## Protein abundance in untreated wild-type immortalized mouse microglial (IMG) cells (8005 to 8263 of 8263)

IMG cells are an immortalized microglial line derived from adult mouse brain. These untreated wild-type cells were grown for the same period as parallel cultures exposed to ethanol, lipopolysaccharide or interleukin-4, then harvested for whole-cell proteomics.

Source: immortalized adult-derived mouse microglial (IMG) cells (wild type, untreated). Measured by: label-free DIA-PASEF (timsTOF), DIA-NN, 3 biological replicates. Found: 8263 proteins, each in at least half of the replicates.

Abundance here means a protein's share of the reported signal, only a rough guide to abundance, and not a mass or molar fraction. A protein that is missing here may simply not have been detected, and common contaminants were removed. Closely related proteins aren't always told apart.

Ras-related GTP-binding protein B (Rragb): 3 ppm; S100P-binding protein (S100pbp): 3 ppm; Inositol 1,4,5-trisphosphate receptor-interacting protein-like 1 (Itpripl1): 3 ppm; Enkurin domain-containing protein 1 (Enkd1): 3 ppm; UBX domain-containing protein 2A (Ubxn2a): 3 ppm; SCL-interrupting locus protein homolog (Stil): 3 ppm; Mediator of RNA polymerase II transcription subunit 29 (Med29): 3 ppm; Probable proton-coupled zinc antiporter SLC30A4 (Slc30a4): 3 ppm, found in 2 of 3; Transcription factor E2F6 (E2f6): 3 ppm; Protein phosphatase 1M (Ppm1m): 3 ppm; Tubulin polyglutamylase complex subunit 1 (Tpgs1): 3 ppm; Discoidin, CUB and LCCL domain-containing protein 2 (Dcbld2): 2.9 ppm; Josephin-2 (Josd2): 2.9 ppm, found in 2 of 3.
Zinc finger and SCAN domain-containing 25 (Zscan25): 2.9 ppm; Eukaryotic translation initiation factor 2-alpha kinase 1 (Eif2ak1): 2.9 ppm; RIKEN cDNA 4933434E20 gene (4933434E20Rik): 2.9 ppm; Hypoxia-inducible factor 1-alpha (Hif1a): 2.9 ppm; WD repeat, SAM and U-box domain-containing protein 1 (Wdsub1): 2.9 ppm; PML-RARA-regulated adapter molecule 1 (Pram1): 2.9 ppm; Sphingosine 1-phosphate receptor 1 (S1pr1): 2.9 ppm; TLE family member 5 (Tle5): 2.9 ppm; Krueppel-like factor 3 (Klf3): 2.9 ppm, found in 2 of 3; Metal transporter CNNM2 (Cnnm2): 2.9 ppm, found in 2 of 3; DNA polymerase subunit gamma-2 (Polg2): 2.9 ppm; Hydroxyacylglutathione hydrolase-like protein (Haghl): 2.9 ppm; Microfibril-associated glycoprotein 3 (Mfap3): 2.9 ppm, found in 2 of 3.
TNF receptor-associated factor 1 (Traf1): 2.9 ppm; Transmembrane and coiled-coil domain-containing protein 4 (Tmco4): 2.8 ppm; Protein B-Myc (Mycb): 2.8 ppm; MRN complex-interacting protein (Mrnip): 2.8 ppm; Calcium homeostasis modulator protein 6 (Calhm6): 2.8 ppm; cAMP-dependent protein kinase catalytic subunit PRKX (Prkx): 2.8 ppm; Retinoic acid receptor RXR-alpha (Rxra): 2.8 ppm; Ceramide-1-phosphate transfer protein (Cptp): 2.8 ppm; Iduronate 2-sulfatase (Ids): 2.8 ppm; TNFAIP3-interacting protein 2 (Tnip2): 2.8 ppm; N-acetyltransferase ESCO1 (Esco1): 2.8 ppm; Diacylglycerol kinase gamma (Dgkg): 2.8 ppm; Interleukin-4 receptor subunit alpha (Il4r): 2.8 ppm.
Centrosomal P4.1-associated protein (Cpap): 2.8 ppm; Membrane-bound glycerophospholipid O-acyltransferase 1 (Mboat1): 2.8 ppm, found in 2 of 3; H2.0-like homeobox protein (Hlx): 2.8 ppm; BRD4-interacting chromatin-remodeling complex-associated protein-like (Bicral): 2.8 ppm, found in 2 of 3; Zinc finger and BTB domain-containing protein 45 (Zbtb45): 2.8 ppm, found in 2 of 3; NK13 (Serpinb6b): 2.7 ppm; Max-interacting protein 1 (Mxi1): 2.7 ppm, found in 2 of 3; Vesicular glutamate transporter 2 (Slc17a6): 2.7 ppm; Carboxypeptidase E (Cpe): 2.7 ppm; Adiponectin receptor protein 1 (Adipor1): 2.7 ppm; Zinc finger and BTB domain-containing protein 41 (Zbtb41): 2.7 ppm; Carbonyl reductase [NADPH] 3 (Cbr3): 2.7 ppm; Dedicator of cytokinesis protein 9 (Dock9): 2.7 ppm.
Rho guanine nucleotide exchange factor 12 (Arhgef12): 2.7 ppm; SAYSvFN domain-containing protein 1 (Saysd1): 2.7 ppm; Katanin-interacting protein (Katnip): 2.7 ppm; F-box/LRR-repeat protein 17 (Fbxl17): 2.7 ppm; Protein mono-ADP-ribosyltransferase PARP16 (Parp16): 2.7 ppm, found in 2 of 3; Mediator of RNA polymerase II transcription subunit 22 (Med22): 2.6 ppm, found in 2 of 3; ATP-binding cassette sub-family A member 6 (Abca6): 2.6 ppm; Centrosome-associated protein CEP250 (Cep250): 2.6 ppm; Protein FAM83D (Fam83d): 2.6 ppm; Zinc finger protein 568 (Znf568): 2.6 ppm; Very long chain fatty acid elongase 7 (Elovl7): 2.6 ppm, found in 2 of 3; RNA-binding protein MEX3D (Mex3d): 2.6 ppm; snRNA-activating protein complex subunit 1 (Snapc1): 2.6 ppm.
Ubiquinol-cytochrome c reductase complex assembly factor 5 (Uqcc5): 2.6 ppm, found in 2 of 3; FHF complex subunit HOOK-interacting protein 1B (Fhip1b): 2.6 ppm; RCC1 domain-containing protein 1 (Rccd1): 2.6 ppm; Dual specificity protein phosphatase 4 (Dusp4): 2.6 ppm; Sorting nexin-33 (Snx33): 2.6 ppm; Mitochondrial protein C2orf69 homolog (Q9D9H8): 2.6 ppm; Pleckstrin homology domain-containing family A member 8 (Plekha8): 2.6 ppm, found in 2 of 3; Serine/threonine-protein kinase N3 (Pkn3): 2.5 ppm; Nuclear prelamin A recognition factor (Narf): 2.5 ppm; RING finger protein 141 (Rnf141): 2.5 ppm; RELT-like protein 1 (Rell1): 2.5 ppm; HMG box-containing protein 1 (Hbp1): 2.5 ppm; Zinc finger protein 719 (Zfp719): 2.5 ppm.
F-BAR and double SH3 domains protein 1 (Fchsd1): 2.5 ppm; BTB/POZ domain-containing adapter for CUL3-mediated RhoA degradation protein 1 (Kctd13): 2.5 ppm, found in 2 of 3; Glutaredoxin-like protein C5orf63 homolog (Q9CWB7): 2.5 ppm; Polycomb group protein ASXL1 (Asxl1): 2.5 ppm; Thiamine transporter 1 (Slc19a2): 2.5 ppm; Zinc finger SWIM domain-containing protein 3 (Zswim3): 2.5 ppm; Caspase-4 (Casp4): 2.5 ppm, found in 2 of 3; DENN domain-containing protein 3 (Dennd3): 2.4 ppm; N-acetylglucosaminyl-phosphatidylinositol de-N-acetylase (Pigl): 2.4 ppm; Coiled-coil domain-containing 191 (Ccdc191): 2.4 ppm; Fc receptor-like S, scavenger receptor (Fcrls): 2.4 ppm, found in 2 of 3; Serine/threonine-protein kinase NLK (Nlk): 2.4 ppm; R3H domain-containing protein 4 (R3hdm4): 2.4 ppm.
ATP synthase F(0) complex subunit C1, mitochondrial (Atp5mc1): 2.4 ppm; Guanylate-binding protein 7 (Gbp7): 2.4 ppm, found in 2 of 3; AFG2-interacting ribosome maturation factor (Airim): 2.4 ppm, found in 2 of 3; MAP/microtubule affinity-regulating kinase 4 (Mark4): 2.4 ppm; Ubiquitin/ISG15-conjugating enzyme E2 L6 (Ube2l6): 2.4 ppm, found in 2 of 3; Tetraspanin-5 (Tspan5): 2.4 ppm; N-acetylneuraminate lyase (Npl): 2.4 ppm; Sodium/calcium exchanger 2 (Slc8a2): 2.4 ppm, found in 2 of 3; 40-kDa huntingtin-associated protein (F8a1): 2.4 ppm; DNA ligase 4 (Lig4): 2.4 ppm, found in 2 of 3; Interleukin-1 receptor-associated kinase 1-binding protein 1 (Irak1bp1): 2.4 ppm; Triggering receptor expressed on myeloid cells 3 (Trem3): 2.4 ppm, found in 2 of 3; Protein FAM78A (Fam78a): 2.3 ppm.
Nephrocystin-1 (Nphp1): 2.3 ppm; Methionine-R-sulfoxide reductase B1 (Msrb1): 2.3 ppm, found in 2 of 3; SRR1-like protein (Srrd): 2.3 ppm; 1-phosphatidylinositol 4,5-bisphosphate phosphodiesterase delta-3 (Plcd3): 2.3 ppm; Guanine nucleotide-binding protein G(I)/G(S)/G(O) subunit gamma-2 (Gng2): 2.3 ppm, found in 2 of 3; 1-phosphatidylinositol 4,5-bisphosphate phosphodiesterase (Plcb4): 2.3 ppm; Ras-related protein Rab-19 (Rab19): 2.3 ppm, found in 2 of 3; BBSome complex member BBS7 (Bbs7): 2.3 ppm; Rho-related GTP-binding protein RhoQ (Rhoq): 2.3 ppm, found in 2 of 3; Ataxin-7 (Atxn7): 2.3 ppm; Cytochrome c oxidase assembly protein COX19 (Cox19): 2.3 ppm, found in 2 of 3; Protein CBFA2T2 (Cbfa2t2): 2.3 ppm, found in 2 of 3; Protein SFI1 homolog (Sfi1): 2.3 ppm.
Cyclin-dependent kinase 2-interacting protein (Cinp): 2.3 ppm, found in 2 of 3; Schlafen 4 (Slfn4): 2.3 ppm, found in 2 of 3; Protein LTO1 homolog (Lto1): 2.3 ppm, found in 2 of 3; 5' exonuclease Apollo (Dclre1b): 2.3 ppm; Type II inositol 3,4-bisphosphate 4-phosphatase (Inpp4b): 2.3 ppm, found in 2 of 3; Cytohesin-interacting protein (Cytip): 2.3 ppm; LLGL scribble cell polarity complex component 2 (Llgl2): 2.3 ppm, found in 2 of 3; Zinc finger-containing ubiquitin peptidase 1 (Zup1): 2.3 ppm, found in 2 of 3; Coiled-coil domain-containing protein 77 (Ccdc77): 2.2 ppm; Syntaxin-11 (Stx11): 2.2 ppm; Cytoplasmic dynein 2 light intermediate chain 1 (Dync2li1): 2.2 ppm, found in 2 of 3; DNA repair protein XRCC3 (Xrcc3): 2.2 ppm; Spectrin alpha chain, non-erythrocytic 1 (Sptan1): 2.2 ppm.
Immediate early response gene 5 protein (Ier5): 2.2 ppm; Microtubule-associated protein 1B (Map1b): 2.2 ppm; LisH domain-containing protein ARMC9 (Armc9): 2.2 ppm, found in 2 of 3; Inactive histone-lysine N-methyltransferase 2E (Kmt2e): 2.2 ppm, found in 2 of 3; Insulin receptor substrate 2 (Irs2): 2.2 ppm, found in 2 of 3; UPF0449 protein C19orf25 homolog (Q9D7E4): 2.2 ppm; Zinc finger homeobox protein 3 (Zfhx3): 2.2 ppm; Zinc finger protein 68 (Zfp68): 2.2 ppm; E3 ubiquitin-protein ligase Trim36 (Trim36): 2.2 ppm; Alpha-1,3-mannosyl-glycoprotein 4-beta-N-acetylglucosaminyltransferase A (Mgat4a): 2.2 ppm; Cyclin-dependent kinase 2-associated protein 1 (Cdk2ap1): 2.1 ppm; Zinc finger protein 180 (Zfp180): 2.1 ppm; Intracellular hyaluronan-binding protein 4 (Habp4): 2.1 ppm, found in 2 of 3.
Oligophrenin-1 (Ophn1): 2.1 ppm; Serine/threonine-protein kinase 35 (Stk35): 2.1 ppm; E3 ubiquitin-protein ligase MARCHF7 (Marchf7): 2.1 ppm; CD276 antigen (Cd276): 2.1 ppm; Class E basic helix-loop-helix protein 40 (Bhlhe40): 2.1 ppm, found in 2 of 3; Baculoviral IAP repeat-containing protein 3 (Birc3): 2.1 ppm, found in 2 of 3; Transcription factor JunD (Jund): 2.1 ppm, found in 2 of 3; Mitotic-spindle organizing protein 1 (Mzt1): 2.1 ppm, found in 2 of 3; Thrombospondin-1 (Thbs1): 2.1 ppm; Zinc finger protein 472 (Zfp472): 2 ppm; Nicotinamide riboside kinase 1 (Nmrk1): 2 ppm; Predicted gene 10778 (Gm10778): 2 ppm; Protein furry homolog (Fry): 2 ppm.
Aryl hydrocarbon receptor (Ahr): 2 ppm, found in 2 of 3; Exocyst complex component 3-like 2 (Exoc3l2): 2 ppm; AP-3 complex subunit beta-2 (Ap3b2): 2 ppm, found in 2 of 3; Phosphatidate phosphatase LPIN1 (Lpin1): 2 ppm; TLC domain-containing protein 1 (Tlcd1): 2 ppm, found in 2 of 3; Ewing's tumor-associated antigen 1 homolog (Etaa1): 2 ppm, found in 2 of 3; TANK-binding kinase 1-binding protein 1 (Tbkbp1): 2 ppm, found in 2 of 3; Low-density lipoprotein receptor class A domain-containing protein 3 (Ldlrad3): 2 ppm; KICSTOR subunit 2 (Kics2): 2 ppm, found in 2 of 3; Apoptosis-stimulating of p53 protein 1 (Ppp1r13b): 2 ppm; E3 ubiquitin-protein ligase (Ubr3): 1.9 ppm; G2/mitotic-specific cyclin-B3 (Ccnb3): 1.9 ppm, found in 2 of 3; Protein BTG3 (Btg3): 1.9 ppm.
Cell division cycle-associated protein 4 (Cdca4): 1.9 ppm, found in 2 of 3; Cystatin-F (Cst7): 1.9 ppm, found in 2 of 3; Cholesterol transporter ABCA5 (Abca5): 1.9 ppm, found in 2 of 3; Nestin (Nes): 1.9 ppm, found in 2 of 3; Toll-like receptor 6 (Tlr6): 1.9 ppm, found in 2 of 3; Solute carrier family 26 member 6 (Slc26a6): 1.9 ppm; Caskin-2 (Caskin2): 1.8 ppm; Single-strand selective monofunctional uracil DNA glycosylase (Smug1): 1.8 ppm; PDZ domain-containing protein 11 (Pdzd11): 1.8 ppm; DNA-directed DNA/RNA polymerase mu (Polm): 1.8 ppm; Rab11 family-interacting protein 2 (Rab11fip2): 1.8 ppm, found in 2 of 3; Trinucleotide repeat-containing gene 6C protein (Tnrc6c): 1.8 ppm; Homeobox and leucine zipper protein Homez (Homez): 1.8 ppm.
Coiled-coil domain-containing protein 82 (Ccdc82): 1.8 ppm, found in 2 of 3; Microtubule organization protein AKNA (Akna): 1.8 ppm, found in 2 of 3; Protein SERAC1 (Serac1): 1.8 ppm, found in 2 of 3; Transmembrane channel-like protein 6 (Tmc6): 1.8 ppm, found in 2 of 3; Ski-like protein (Skil): 1.7 ppm, found in 2 of 3; Kelch-like protein 28 (Klhl28): 1.7 ppm, found in 2 of 3; Centriolar and ciliogenesis-associated protein HYLS1 (Hyls1): 1.7 ppm, found in 2 of 3; Ligand-dependent nuclear receptor corepressor-like protein (Lcorl): 1.7 ppm; Zinc finger and SCAN domain-containing protein 12 (Zscan12): 1.7 ppm; Protein FAM221A (Fam221a): 1.6 ppm, found in 2 of 3; NF-kappa-B inhibitor epsilon (Nfkbie): 1.6 ppm; Tyrosine-protein phosphatase non-receptor type 21 (Ptpn21): 1.6 ppm, found in 2 of 3; Zinc finger and SCAN domain-containing 22 (Zscan22): 1.6 ppm.
Class E basic helix-loop-helix protein 41 (Bhlhe41): 1.6 ppm, found in 2 of 3; Retinoic acid receptor alpha (Rara): 1.6 ppm; Zinc finger protein 7 (Zfp7): 1.6 ppm; Complement factor B (Cfb): 1.6 ppm, found in 2 of 3; Solute carrier family 2, facilitated glucose transporter member 9 (Slc2a9): 1.6 ppm; E3 ubiquitin-protein ligase TRAIP (Traip): 1.6 ppm; Inhibitor of growth protein 1 (Ing1): 1.6 ppm, found in 2 of 3; Fanconi anemia group M protein homolog (Fancm): 1.6 ppm; Kinesin-like protein KIF24 (Kif24): 1.6 ppm; F-box/WD repeat-containing protein 4 (Fbxw4): 1.6 ppm; Transmembrane and coiled-coil domain protein 3 (Tmcc3): 1.6 ppm; snRNA-activating protein complex subunit 2 (Snapc2): 1.6 ppm, found in 2 of 3; Yae1 domain-containing 1 (Yae1d1): 1.5 ppm, found in 2 of 3.
Protein FAM53C (Fam53c): 1.5 ppm; Transmembrane protein 158 (Tmem158): 1.5 ppm, found in 2 of 3; Zinc finger protein 410 (Znf410): 1.5 ppm, found in 2 of 3; Protein FAM184B (Fam184b): 1.5 ppm, found in 2 of 3; HAUS augmin-like complex subunit 1 (Haus1): 1.5 ppm; Trafficking kinesin-binding protein 1 (Trak1): 1.5 ppm; NEDD4-binding protein 2-like 1 (N4bp2l1): 1.5 ppm; Arginase-2, mitochondrial (Arg2): 1.5 ppm, found in 2 of 3; Neutral amino acid transporter A (Slc1a4): 1.4 ppm, found in 2 of 3; DNA polymerase iota (Poli): 1.4 ppm, found in 2 of 3; Death domain-containing protein CRADD (Cradd): 1.4 ppm, found in 2 of 3; 2'-5'-oligoadenylate synthase-like protein 2 (Oasl2): 1.4 ppm, found in 2 of 3; Leucine-rich repeat and coiled-coil domain-containing protein 1 (Lrrcc1): 1.4 ppm, found in 2 of 3.
H1 histone family, member X (H1f10): 1.3 ppm; Solute carrier family 2, facilitated glucose transporter member 8 (Slc2a8): 1.3 ppm, found in 2 of 3; Matrilin-2 (Matn2): 1.3 ppm, found in 2 of 3; Centromere protein H (Cenph): 1.3 ppm; EMILIN-1 (Emilin1): 1.3 ppm, found in 2 of 3; Dual specificity protein phosphatase 23 (Dusp23): 1.3 ppm, found in 2 of 3; Tumor necrosis factor receptor superfamily member 23 (Tnfrsf23): 1.2 ppm, found in 2 of 3; C-type lectin domain family 4, member a3 (Clec4a3): 1.2 ppm, found in 2 of 3; Carbamoyl-phosphate synthase [ammonia], mitochondrial (Cps1): 1.2 ppm, found in 2 of 3; C-Jun-amino-terminal kinase-interacting protein 3 (Mapk8ip3): 1.2 ppm, found in 2 of 3; Interferon-stimulated gene 20 kDa protein (Isg20): 1.2 ppm; Zinc finger protein 526 (Znf526): 1.2 ppm; Syntaxin-binding protein 4 (Stxbp4): 1.1 ppm, found in 2 of 3.
Serine/threonine-protein kinase Kist (Uhmk1): 1.1 ppm, found in 2 of 3; Nucleotide triphosphate diphosphatase NUDT15 (Nudt15): 1.1 ppm, found in 2 of 3; E3 ubiquitin-protein ligase RNF187 (Rnf187): 1.1 ppm, found in 2 of 3; E3 ubiquitin ligase TRAF3IP2 (Traf3ip2): 1 ppm; Ribose-phosphate diphosphokinase (Prps1l1): 1 ppm, found in 2 of 3; Manganese-dependent ADP-ribose/CDP-alcohol diphosphatase (Adprm): 1 ppm, found in 2 of 3; Rap guanine nucleotide exchange factor 4 (Rapgef4): 1 ppm, found in 2 of 3; Guanylate-binding protein 9 (Gbp9): 1 ppm, found in 2 of 3; RIKEN cDNA 2410002F23 gene (2410002F23Rik): 0.97 ppm; Voltage-dependent L-type calcium channel subunit beta-2 (Cacnb2): 0.97 ppm, found in 2 of 3; Calcium and integrin-binding protein 1 (Cib1): 0.97 ppm, found in 2 of 3; C-type lectin domain family 6 member A (Clec6a): 0.94 ppm, found in 2 of 3; Mitogen-activated protein kinase kinase kinase 6 (Map3k6): 0.89 ppm.
Serologically defined colon cancer antigen 8 homolog (Sdccag8): 0.87 ppm, found in 2 of 3; Protein FAM53B (Fam53b): 0.76 ppm, found in 2 of 3; Ceruloplasmin (Cp): 0.74 ppm, found in 2 of 3; Zinc finger SWIM domain-containing protein 6 (Zswim6): 0.72 ppm; Nuclear receptor subfamily 2 group F member 6 (Nr2f6): 0.58 ppm, found in 2 of 3; ER membrane-associated RNA degradation (9030025P20Rik): 0.56 ppm, found in 2 of 3; Zinc finger protein 703 (Znf703): 0.52 ppm, found in 2 of 3; 5-azacytidine-induced protein 2 (Azi2): 0.45 ppm, found in 2 of 3; Ankyrin repeat domain-containing protein 33B (Ankrd33b): 0.42 ppm, found in 2 of 3; Sodium-driven chloride bicarbonate exchanger (Slc4a10): 0.41 ppm, found in 2 of 3; Polycystin-1-like protein 2 (Pkd1l2): 0.27 ppm, found in 2 of 3; Mediator of RNA polymerase II transcription subunit 31 (Med31): 0.22 ppm, found in 2 of 3.